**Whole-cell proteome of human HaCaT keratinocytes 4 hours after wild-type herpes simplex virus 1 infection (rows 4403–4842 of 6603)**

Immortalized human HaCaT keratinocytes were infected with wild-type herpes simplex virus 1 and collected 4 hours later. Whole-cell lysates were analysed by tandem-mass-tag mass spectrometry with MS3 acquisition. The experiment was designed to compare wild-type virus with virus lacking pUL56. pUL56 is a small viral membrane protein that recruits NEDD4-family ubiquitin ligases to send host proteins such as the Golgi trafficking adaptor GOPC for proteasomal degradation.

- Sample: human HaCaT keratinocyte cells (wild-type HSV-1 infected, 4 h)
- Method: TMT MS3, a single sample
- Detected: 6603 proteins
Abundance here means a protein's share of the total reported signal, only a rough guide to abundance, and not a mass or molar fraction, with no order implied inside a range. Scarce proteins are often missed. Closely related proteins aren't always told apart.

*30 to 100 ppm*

| Gene | Protein |
| --- | --- |
| ABCD4 | Lysosomal cobalamin transporter ABCD4 |
| ACACB | Acetyl-CoA carboxylase 2 |
| ACBD6 | Acyl-CoA-binding domain-containing protein 6 |
| ADISSP | Adipose-secreted signaling protein |
| ADPGK | ADP-dependent glucokinase |
| AFAP1 | Actin filament-associated protein 1 |
| AGPAT5 | 1-acyl-sn-glycerol-3-phosphate acyltransferase epsilon |
| AIFM2 | Ferroptosis suppressor protein 1 |
| AKR1C3 | Aldo-keto reductase family 1 member C3 |
| ANAPC2 | Anaphase-promoting complex subunit 2 |
| ANK1 | Ankyrin-1 |
| AP4B1 | AP-4 complex subunit beta-1 |
| APAF1 | Apoptotic protease-activating factor 1 |
| ARF5 | ADP-ribosylation factor 5 |
| ARFGAP3 | ADP-ribosylation factor GTPase-activating protein 3 |
| ARFRP1 | ADP-ribosylation factor-related protein 1 |
| ARHGAP17 | Rho GTPase-activating protein 17 |
| ARHGAP26 | Rho GTPase-activating protein 26 |
| ARIH2 | E3 ubiquitin-protein ligase ARIH2 |
| ARL6IP5 | PRA1 family protein 3 |
| ARMC1 | Armadillo repeat-containing protein 1 |
| ATG5 | Autophagy protein 5 |
| ATG7 | Ubiquitin-like modifier-activating enzyme ATG7 |
| ATP13A3 | Polyamine-transporting ATPase 13A3 |
| ATP8B1 | Phospholipid-transporting ATPase IC |
| AVL9 | Late secretory pathway protein AVL9 homolog |
| B3GNT2 | N-acetyllactosaminide beta-1,3-N-acetylglucosaminyltransferase 2 |
| B4GALT4 | Beta-1,4-galactosyltransferase 4 |
| BANP | Protein BANP |
| BAP1 | Ubiquitin carboxyl-terminal hydrolase BAP1 |
| BCKDHA | 2-oxoisovalerate dehydrogenase subunit alpha, mitochondrial |
| BLTP2 | Bridge-like lipid transfer protein family member 2 |
| BLTP3B | Bridge-like lipid transfer protein family member 3B |
| BORCS6 | BLOC-1-related complex subunit 6 |
| BRAF | Serine/threonine-protein kinase B-raf |
| BRF1 | Transcription factor IIIB 90 kDa subunit |
| C1GALT1 | Glycoprotein-N-acetylgalactosamine 3-beta-galactosyltransferase 1 |
| C5orf22 | UPF0489 protein C5orf22 |
| CAMKK2 | Calcium/calmodulin-dependent protein kinase kinase 2 |
| CAP2 | Adenylyl cyclase-associated protein 2 |
| CAPN7 | Calpain-7 |
| CARHSP1 | Calcium-regulated heat-stable protein 1 |
| CASZ1 | Zinc finger protein castor homolog 1 |
| CBL | E3 ubiquitin-protein ligase CBL |
| CBX2 | Chromobox protein homolog 2 |
| CCDC134 | Coiled-coil domain-containing protein 134 |
| CCDC50 | Coiled-coil domain-containing protein 50 |
| CCDC59 | Thyroid transcription factor 1-associated protein 26 |
| CCNA2 | Cyclin-A2 |
| CCNL1 | Cyclin-L1 |
| CCNT1 | Cyclin-T1 |
| CCNYL1 | Cyclin-Y-like protein 1 |
| CD55 | Complement decay-accelerating factor |
| CDC26 | Anaphase-promoting complex subunit CDC26 |
| CDC42EP1 | Cdc42 effector protein 1 |
| CDC42EP2 | Cdc42 effector protein 2 |
| CDC7 | Cell division cycle 7-related protein kinase |
| CDK7 | Cyclin-dependent kinase 7 |
| CDR2 | Cerebellar degeneration-related protein 2 |
| CDR2L | Cerebellar degeneration-related protein 2-like |
| CDS2 | Phosphatidate cytidylyltransferase 2 |
| CENPK | Centromere protein K |
| CENPU | Centromere protein U |
| CFAP20 | Cilia- and flagella-associated protein 20 |
| CFAP36 | Cilia- and flagella-associated protein 36 |
| CHCHD1 | Small ribosomal subunit protein mS37 |
| CHD5 | Chromodomain-helicase-DNA-binding protein 5 |
| CHM | Rab proteins geranylgeranyltransferase component A 1 |
| CIAO2B | Cytosolic iron-sulfur assembly component 2B |
| CLMN | Calmin |
| CLP1 | Polyribonucleotide 5'-hydroxyl-kinase Clp1 |
| CMC2 | COX assembly mitochondrial protein 2 homolog |
| CNNM2 | Metal transporter CNNM2 |
| COG6 | Conserved oligomeric Golgi complex subunit 6 |
| COG8 | Conserved oligomeric Golgi complex subunit 8 |
| COMMD1 | COMM domain-containing protein 1 |
| COMMD7 | COMM domain-containing protein 7 |
| COPS7A | COP9 signalosome complex subunit 7a |
| COPS7B | COP9 signalosome complex subunit 7b |
| CORO2A | Coronin-2A |
| COX6B1 | Cytochrome c oxidase subunit 6B1 |
| CROT | Peroxisomal carnitine O-octanoyltransferase |
| CSRP2 | Cysteine and glycine-rich protein 2 |
| CYB5A | Cytochrome b5 |
| CYB5B | Cytochrome b5 type B |
| DAG1 | Dystroglycan 1 |
| DBR1 | Lariat debranching enzyme |
| DCAF5 | DDB1- and CUL4-associated factor 5 |
| DCAF8 | DDB1- and CUL4-associated factor 8 |
| DCK | Deoxycytidine kinase |
| DENND2B | DENN domain-containing protein 2B |
| DGLUCY | D-glutamate cyclase, mitochondrial |
| DHRS7B | Dehydrogenase/reductase SDR family member 7B |
| DIABLO | Diablo IAP-binding mitochondrial protein |
| DOCK6 | Dedicator of cytokinesis protein 6 |
| DR1 | Protein Dr1 |
| DTNBP1 | Dysbindin |
| DVL1 | Segment polarity protein dishevelled homolog DVL-1 |
| DYNC2I2 | Cytoplasmic dynein 2 intermediate chain 2 |
| E2F4 | Transcription factor E2F4 |
| ECD | Protein ecdysoneless homolog |
| ECE1 | Endothelin-converting enzyme 1 |
| EEF1AKMT1 | EEF1A lysine methyltransferase 1 |
| EMC4 | ER membrane protein complex subunit 4 |
| EMC7 | Endoplasmic reticulum membrane protein complex subunit 7 |
| ENO2 | Gamma-enolase |
| EPB41L5 | Band 4.1-like protein 5 |
| EPC2 | Enhancer of polycomb homolog 2 |
| ERGIC1 | Endoplasmic reticulum-Golgi intermediate compartment protein 1 |
| ERICH1 | Glutamate-rich protein 1 |
| ESCO2 | N-acetyltransferase ESCO2 |
| FAAH | Fatty-acid amide hydrolase 1 |
| FAM76A | Protein FAM76A |
| FBXO30 | F-box only protein 30 |
| FBXO33 | F-box only protein 33 |
| FGD3 | FYVE, RhoGEF and PH domain-containing protein 3 |
| FHIP2A | FHF complex subunit HOOK interacting protein 2A |
| FOCAD | Focadhesin |
| FOXJ3 | Forkhead box protein J3 |
| FOXM1 | Forkhead box protein M1 |
| FRA10AC1 | Protein FRA10AC1 |
| FZD6 | Frizzled-6 |
| GAB1 | GRB2-associated-binding protein 1 |
| GABARAPL1 | Gamma-aminobutyric acid receptor-associated protein-like 1 |
| GABARAPL2 | Gamma-aminobutyric acid receptor-associated protein-like 2 |
| GFOD1 | Glucose-fructose oxidoreductase domain-containing protein 1 |
| GGA1 | ADP-ribosylation factor-binding protein GGA1 |
| GLMN | Glomulin |
| GLUL | Glutamine synthetase |
| GNG5 | Guanine nucleotide-binding protein G(I)/G(S)/G(O) subunit gamma-5 |
| GNPDA2 | Glucosamine-6-phosphate deaminase 2 |
| GOLIM4 | Golgi integral membrane protein 4 |
| GOSR2 | Golgi SNAP receptor complex member 2 |
| GPNMB | Transmembrane glycoprotein NMB |
| GPRASP2 | G-protein coupled receptor-associated sorting protein 2 |
| GRIP1 | Glutamate receptor-interacting protein 1 |
| GRK6 | G protein-coupled receptor kinase 6 |
| GSK3B | Glycogen synthase kinase-3 beta |
| GTF2A2 | Transcription initiation factor IIA subunit 2 |
| GTPBP8 | GTP-binding protein 8 |
| H2AC21 | Histone H2A type 2-B |
| HAUS4 | HAUS augmin-like complex subunit 4 |
| HAX1 | HCLS1-associated protein X-1 |
| HCFC2 | Host cell factor 2 |
| HDHD2 | Haloacid dehalogenase-like hydrolase domain-containing protein 2 |
| HEBP2 | Heme-binding protein 2 |
| HEXA | Beta-hexosaminidase subunit alpha |
| HEXD | Hexosaminidase D |
| HGH1 | Protein HGH1 homolog |
| HIRA | Protein HIRA |
| HOMER1 | Homer protein homolog 1 |
| HPDL | 4-hydroxyphenylpyruvate dioxygenase-like protein |
| HPF1 | Histone PARylation factor 1 |
| HPS5 | BLOC-2 complex member HPS5 |
| HPS6 | BLOC-2 complex member HPS6 |
| HS1BP3 | HCLS1-binding protein 3 |
| IBTK | Inhibitor of Bruton tyrosine kinase |
| IFT122 | Intraflagellar transport protein 122 homolog |
| IFT56 | Intraflagellar transport protein 56 |
| IL1RAP | Interleukin-1 receptor accessory protein |
| IMP3 | U3 small nucleolar ribonucleoprotein protein IMP3 |
| INPP5A | Inositol polyphosphate-5-phosphatase A |
| INPP5B | Type II inositol 1,4,5-trisphosphate 5-phosphatase |
| INPP5F | Phosphatidylinositide phosphatase SAC2 |
| INTS2 | Integrator complex subunit 2 |
| IRAK1 | Interleukin-1 receptor-associated kinase 1 |
| ISCA2 | Iron-sulfur cluster assembly 2 homolog, mitochondrial |
| ISOC2 | Isochorismatase domain-containing protein 2 |
| JAG2 | Protein jagged-2 |
| JMJD6 | Bifunctional arginine demethylase and lysyl-hydroxylase JMJD6 |
| KAT7 | Histone acetyltransferase KAT7 |
| KBTBD7 | Kelch repeat and BTB domain-containing protein 7 |
| KIFC3 | Kinesin-like protein KIFC3 |
| LAMTOR1 | Ragulator complex protein LAMTOR1 |
| LCLAT1 | Lysocardiolipin acyltransferase 1 |
| LHPP | Phospholysine phosphohistidine inorganic pyrophosphate phosphatase |
| LIN9 | Protein lin-9 homolog |
| LPCAT4 | Lysophospholipid acyltransferase LPCAT4 |
| LRR1 | Leucine-rich repeat protein 1 |
| LRRC20 | Leucine-rich repeat-containing protein 20 |
| LRRC41 | Leucine-rich repeat-containing protein 41 |
| LSM4 | U6 snRNA-associated Sm-like protein LSm4 |
| LUC7L | Putative RNA-binding protein Luc7-like 1 |
| M6PR | Cation-dependent mannose-6-phosphate receptor |
| MAEA | E3 ubiquitin-protein transferase MAEA |
| MAIP1 | m-AAA protease-interacting protein 1, mitochondrial |
| MAP2K7 | Dual specificity mitogen-activated protein kinase kinase 7 |
| MAP3K7 | Mitogen-activated protein kinase kinase kinase 7 |
| MCC | Colorectal mutant cancer protein |
| MCRIP1 | Mapk-regulated corepressor-interacting protein 1 |
| MCRS1 | Microspherule protein 1 |
| MCUB | Calcium uniporter regulatory subunit MCUb, mitochondrial |
| MCUR1 | Mitochondrial calcium uniporter regulator 1 |
| MED4 | Mediator of RNA polymerase II transcription subunit 4 |
| METTL1 | tRNA (guanine-N(7)-)-methyltransferase |
| METTL15 | 12S rRNA N(4)-cytidine methyltransferase METTL15 |
| MIEF1 | Mitochondrial dynamics protein MIEF1 |
| MIEN1 | Migration and invasion enhancer 1 |
| MLF2 | Myeloid leukemia factor 2 |
| MLLT1 | Protein ENL |
| MLYCD | Malonyl-CoA decarboxylase, mitochondrial |
| MPZL2 | Myelin protein zero-like protein 2 |
| MRPL2 | Large ribosomal subunit protein uL2m |
| MRPL22 | Large ribosomal subunit protein uL22m |
| MRPL41 | Large ribosomal subunit protein mL41 |
| MRPL49 | Large ribosomal subunit protein mL49 |
| MRPL57 | Large ribosomal subunit protein mL63 |
| MRPS28 | Small ribosomal subunit protein bS1m |
| MT-ATP6 | ATP synthase F(0) complex subunit a |
| MTFP1 | Mitochondrial fission process protein 1 |
| MTHFSD | Methenyltetrahydrofolate synthase domain-containing protein |
| MTIF3 | Translation initiation factor IF-3, mitochondrial |
| MTMR9 | Myotubularin-related protein 9 |
| MTRR | Methionine synthase reductase |
| MTX2 | Metaxin-2 |
| MXRA7 | Matrix-remodeling-associated protein 7 |
| NAA16 | N-alpha-acetyltransferase 16, NatA auxiliary subunit |
| NAA30 | N-alpha-acetyltransferase 30 |
| NAA38 | N-alpha-acetyltransferase 38, NatC auxiliary subunit |
| NAB2 | NGFI-A-binding protein 2 |
| NADK2 | NAD kinase 2, mitochondrial |
| NADSYN1 | Glutamine-dependent NAD(+) synthetase |
| NARF | Nuclear prelamin A recognition factor |
| NCK2 | Cytoplasmic protein NCK2 |
| NCKIPSD | NCK-interacting protein with SH3 domain |
| NCOA3 | Nuclear receptor coactivator 3 |
| NCSTN | Nicastrin |
| NDUFA7 | NADH dehydrogenase [ubiquinone] 1 alpha subcomplex subunit 7 |
| NDUFB11 | NADH dehydrogenase [ubiquinone] 1 beta subcomplex subunit 11, mitochondrial |
| NDUFB3 | NADH dehydrogenase [ubiquinone] 1 beta subcomplex subunit 3 |
| NDUFB7 | NADH dehydrogenase [ubiquinone] 1 beta subcomplex subunit 7 |
| NEK7 | Serine/threonine-protein kinase Nek7 |
| NIP7 | 60S ribosome subunit biogenesis protein NIP7 homolog |
| NME7 | Nucleoside diphosphate kinase homolog 7 |
| NOM1 | Nucleolar MIF4G domain-containing protein 1 |
| NSMAF | Protein FAN |
| NSMCE1 | Non-structural maintenance of chromosomes element 1 homolog |
| NUDCD3 | NudC domain-containing protein 3 |
| NUDT1 | Oxidized purine nucleoside triphosphate hydrolase |
| NUDT16L1 | Tudor-interacting repair regulator protein |
| NUP62 | Nuclear pore glycoprotein p62 |
| OCLN | Occludin |
| OIP5 | Protein Mis18-beta |
| OPHN1 | Oligophrenin-1 |
| ORC6 | Origin recognition complex subunit 6 |
| OTUD6B | Deubiquitinase OTUD6B |
| PAAF1 | Proteasomal ATPase-associated factor 1 |
| PACS2 | Phosphofurin acidic cluster sorting protein 2 |
| PADI1 | Protein-arginine deiminase type-1 |
| PAPSS2 | Bifunctional 3'-phosphoadenosine 5'-phosphosulfate synthase 2 |
| PDCD2L | Programmed cell death protein 2-like |
| PELO | Protein pelota homolog |
| PEPD | Xaa-Pro dipeptidase |
| PET100 | Protein PET100 homolog, mitochondrial |
| PEX6 | Peroxisomal ATPase PEX6 |
| PGM2L1 | Glucose 1,6-bisphosphate synthase |
| PHKA1 | Phosphorylase b kinase regulatory subunit alpha, skeletal muscle isoform |
| PIEZO1 | Piezo-type mechanosensitive ion channel component 1 |
| PIGT | GPI-anchor transamidase component PIGT |
| PITHD1 | PITH domain-containing protein 1 |
| PLCD1 | 1-phosphatidylinositol 4,5-bisphosphate phosphodiesterase delta-1 |
| PLCD3 | 1-phosphatidylinositol 4,5-bisphosphate phosphodiesterase delta-3 |
| PLD2 | Phospholipase D2 |
| PMF1 | Polyamine-modulated factor 1 |
| POLR2I | DNA-directed RNA polymerase II subunit RPB9 |
| POLR2J | DNA-directed RNA polymerase II subunit RPB11-a |
| POM121C | Nuclear envelope pore membrane protein POM 121C |
| POT1 | Protection of telomeres protein 1 |
| PPIC | Peptidyl-prolyl cis-trans isomerase C |
| PPM1F | Protein phosphatase 1F |
| PPP1R12C | Protein phosphatase 1 regulatory subunit 12C |
| PPP1R2 | Protein phosphatase inhibitor 2 |
| PPP3R1 | Calcineurin subunit B type 1 |
| PPP6R1 | Serine/threonine-protein phosphatase 6 regulatory subunit 1 |
| PPP6R2 | Serine/threonine-protein phosphatase 6 regulatory subunit 2 |
| PRKAB2 | 5'-AMP-activated protein kinase subunit beta-2 |
| PRKCD | Protein kinase C delta type |
| PRKRIP1 | PRKR-interacting protein 1 |
| PRPF39 | Pre-mRNA-processing factor 39 |
| PRTFDC1 | Phosphoribosyltransferase domain-containing protein 1 |
| PSMG3 | Proteasome assembly chaperone 3 |
| PTGS2 | Prostaglandin G/H synthase 2 |
| PTK6 | Protein-tyrosine kinase 6 |
| PTPN3 | Tyrosine-protein phosphatase non-receptor type 3 |
| PTRH2 | Peptidyl-tRNA hydrolase 2, mitochondrial |
| PYCR1 | Pyrroline-5-carboxylate reductase 1, mitochondrial |
| PYROXD1 | Pyridine nucleotide-disulfide oxidoreductase domain-containing protein 1 |
| RAB13 | Ras-related protein Rab-13 |
| RAB1B | Ras-related protein Rab-1B |
| RAB27A | Ras-related protein Rab-27A |
| RAB2A | Ras-related protein Rab-2A |
| RAB32 | Ras-related protein Rab-32 |
| RAB4B | Ras-related protein Rab-4B |
| RAB5A | Ras-related protein Rab-5A |
| RABL2B | Rab-like protein 2B |
| RAC2 | Ras-related C3 botulinum toxin substrate 2 |
| RALGPS2 | Ras-specific guanine nucleotide-releasing factor RalGPS2 |
| RBCK1 | RanBP-type and C3HC4-type zinc finger-containing protein 1 |
| RBFOX2 | RNA binding protein fox-1 homolog 2 |
| RBM45 | RNA-binding protein 45 |
| RBMX2 | RNA-binding motif protein, X-linked 2 |
| RBMXL1 | RNA binding motif protein, X-linked-like-1 |
| RBPJ | Recombining binding protein suppressor of hairless |
| RDH14 | Retinol dehydrogenase 14 |
| REEP3 | Receptor expression-enhancing protein 3 |
| REPIN1 | DNA-binding protein REPIN1 |
| RERE | Arginine-glutamic acid dipeptide repeats protein |
| RGS14 | Regulator of G-protein signaling 14 |
| RILP | Rab-interacting lysosomal protein |
| RING1 | E3 ubiquitin-protein ligase RING1 |
| RIOK3 | Serine/threonine-protein kinase RIO3 |
| RIPK2 | Receptor-interacting serine/threonine-protein kinase 2 |
| RLIG1 | RNA ligase 1 |
| RMND1 | Required for meiotic nuclear division protein 1 homolog |
| RMND5A | E3 ubiquitin-protein transferase RMND5A |
| RNASET2 | Ribonuclease T2 |
| RNF167 | E3 ubiquitin-protein ligase RNF167 |
| RNPC3 | RNA-binding region-containing protein 3 |
| RPRD1A | Regulation of nuclear pre-mRNA domain-containing protein 1A |
| RTN4 | Reticulon-4 |
| RUSC1 | AP-4 complex accessory subunit RUSC1 |
| RYBP | RING1 and YY1-binding protein |
| S100A4 | Protein S100-A4 |
| SAMD4B | Protein Smaug homolog 2 |
| SAP30BP | SAP30-binding protein |
| SBF2 | Myotubularin-related protein 13 |
| SCCPDH | Saccharopine dehydrogenase-like oxidoreductase |
| SCYL3 | Protein-associating with the carboxyl-terminal domain of ezrin |
| SDHAF2 | Succinate dehydrogenase assembly factor 2, mitochondrial |
| SEC22A | Vesicle-trafficking protein SEC22a |
| SECISBP2L | Selenocysteine insertion sequence-binding protein 2-like |
| SEMA3A | Semaphorin-3A |
| SENP6 | Sentrin-specific protease 6 |
| SGF29 | SAGA-associated factor 29 |
| SGTB | Small glutamine-rich tetratricopeptide repeat-containing protein beta |
| SHOC2 | Leucine-rich repeat protein SHOC-2 |
| SHROOM3 | Protein Shroom3 |
| SIK3 | Serine/threonine-protein kinase SIK3 |
| SIN3B | Paired amphipathic helix protein Sin3b |
| SIRT1 | NAD-dependent protein deacetylase sirtuin-1 |
| SIRT2 | NAD-dependent protein deacetylase sirtuin-2 |
| SLC1A3 | Excitatory amino acid transporter 1 |
| SLC27A3 | Long-chain fatty acid transport protein 3 |
| SLF1 | SMC5-SMC6 complex localization factor protein 1 |
| SLFN11 | Schlafen family member 11 |
| SMARCAL1 | SWI/SNF-related matrix-associated actin-dependent regulator of chromatin subfamily A-like protein 1 |
| SMYD3 | Histone-lysine N-methyltransferase SMYD3 |
| SORBS3 | Vinexin |
| SORL1 | Sortilin-related receptor |
| SP110 | Sp110 nuclear body protein |
| SP3 | Transcription factor Sp3 |
| SPRYD7 | SPRY domain-containing protein 7 |
| SRP19 | Signal recognition particle 19 kDa protein |
| SSBP4 | Single-stranded DNA-binding protein 4 |
| SSH2 | Protein phosphatase Slingshot homolog 2 |
| SSU72 | RNA polymerase II subunit A C-terminal domain phosphatase SSU72 |
| STAP2 | Signal-transducing adaptor protein 2 |
| STARD10 | START domain-containing protein 10 |
| SUMO2 | Small ubiquitin-related modifier 2 |
| SUN2 | SUN domain-containing protein 2 |
| SUPT4H1 | Transcription elongation factor SPT4 |
| SUPT7L | STAGA complex 65 subunit gamma |
| SYNGAP1 | Ras/Rap GTPase-activating protein SynGAP |
| SZRD1 | SUZ RNA-binding domain-containing |
| TAB3 | TGF-beta-activated kinase 1 and MAP3K7-binding protein 3 |
| TADA3 | Transcriptional adapter 3 |
| TAF12 | Transcription initiation factor TFIID subunit 12 |
| TAF2 | Transcription initiation factor TFIID subunit 2 |
| TAF5 | Transcription initiation factor TFIID subunit 5 |
| TAF9 | Transcription initiation factor TFIID subunit 9 |
| TANGO6 | Transport and Golgi organization protein 6 homolog |
| TAP2 | Antigen peptide transporter 2 |
| TAPT1 | Transmembrane anterior posterior transformation protein 1 homolog |
| TBCK | TBC domain-containing protein kinase-like protein |
| TCEAL3 | Transcription elongation factor A protein-like 3 |
| TCEAL4 | Transcription elongation factor A protein-like 4 |
| TEX30 | Testis-expressed protein 30 |
| TFAP2A | Transcription factor AP-2-alpha |
| TFAP4 | Transcription factor AP-4 |
| TFB1M | Dimethyladenosine transferase 1, mitochondrial |
| TGFBRAP1 | Transforming growth factor-beta receptor-associated protein 1 |
| THAP12 | 52 kDa repressor of the inhibitor of the protein kinase |
| THNSL1 | Threonine synthase-like 1 |
| THSD4 | Thrombospondin type-1 domain-containing protein 4 |
| TIAM1 | Rho guanine nucleotide exchange factor TIAM1 |
| TIMM23 | Mitochondrial import inner membrane translocase subunit Tim23 |
| TLR3 | Toll-like receptor 3 |
| TMCC3 | Transmembrane and coiled-coil domain protein 3 |
| TMED1 | Transmembrane emp24 domain-containing protein 1 |
| TMED4 | Transmembrane emp24 domain-containing protein 4 |
| TMEM131 | Transmembrane protein 131 |
| TMEM165 | Putative divalent cation/proton antiporter TMEM165 |
| TMEM192 | Transmembrane protein 192 |
| TMEM63A | Mechanosensitive cation channel TMEM63A |
| TMOD2 | Tropomodulin-2 |
| TMUB2 | Transmembrane and ubiquitin-like domain-containing protein 2 |
| TNFAIP8 | Tumor necrosis factor alpha-induced protein 8 |
| TNFRSF10A | Tumor necrosis factor receptor superfamily member 10A |
| TNPO2 | Transportin-2 |
| TOR1A | Torsin-1A |
| TP53RK | EKC/KEOPS complex subunit TP53RK |
| TRA2A | Transformer-2 protein homolog alpha |
| TRAPPC2L | Trafficking protein particle complex subunit 2-like protein |
| TRAPPC3 | Trafficking protein particle complex subunit 3 |
| TRIAP1 | TP53-regulated inhibitor of apoptosis 1 |
| TRIM2 | Tripartite motif-containing protein 2 |
| TRIM21 | E3 ubiquitin-protein ligase TRIM21 |
| TRIM38 | E3 ubiquitin-protein ligase TRIM38 |
| TRMT11 | tRNA (guanine(10)-N(2))-methyltransferase TRMT11 |
| TRMT61A | tRNA (adenine(58)-N(1))-methyltransferase catalytic subunit TRMT61A |
| TRMU | Mitochondrial tRNA-specific 2-thiouridylase 1 |
| TSEN2 | tRNA-splicing endonuclease subunit Sen2 |
| TSSC4 | U5 small nuclear ribonucleoprotein TSSC4 |
| TSTD1 | Thiosulfate:glutathione sulfurtransferase |
| TTC38 | Tetratricopeptide repeat protein 38 |
| TUBGCP5 | Gamma-tubulin complex component 5 |
| TYSND1 | Peroxisomal leader peptide-processing protease |
| UBASH3B | Ubiquitin-associated and SH3 domain-containing protein B |
| UBE2G1 | Ubiquitin-conjugating enzyme E2 G1 |
| UBE2Q2 | Ubiquitin-conjugating enzyme E2 Q2 |
| UBLCP1 | Ubiquitin-like domain-containing CTD phosphatase 1 |
| UFM1 | Ubiquitin-fold modifier 1 |
| UNC119B | Protein unc-119 homolog B |
| UNG | Uracil-DNA glycosylase |
| UNK | RING finger protein unkempt homolog |
| USP1 | Ubiquitin carboxyl-terminal hydrolase 1 |
| UTP23 | rRNA-processing protein UTP23 homolog |
| VANGL1 | Vang-like protein 1 |
| VPS37A | Vacuolar protein sorting-associated protein 37A |
| WARS2 | Tryptophan--tRNA ligase, mitochondrial |
| WASF3 | Actin-binding protein WASF3 |
| WBP2 | WW domain-binding protein 2 |
| WDR55 | WD repeat-containing protein 55 |
| WDR59 | GATOR2 complex protein WDR59 |
| WDR7 | WD repeat-containing protein 7 |
| ZC3H8 | Zinc finger CCCH domain-containing protein 8 |
| ZCCHC9 | Zinc finger CCHC domain-containing protein 9 |
| ZNF579 | Zinc finger protein 579 |
| ZNF800 | Zinc finger protein 800 |
| ZNF845 | Zinc finger protein 845 |